**SM 16:1;O2**

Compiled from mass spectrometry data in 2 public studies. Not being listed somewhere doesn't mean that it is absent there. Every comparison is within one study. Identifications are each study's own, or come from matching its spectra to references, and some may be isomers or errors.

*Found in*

• blood plasma (Homo sapiens): 1 study
• entorhinal cortex (Mus musculus): 1 study
• primary visual cortex (Mus musculus): 1 study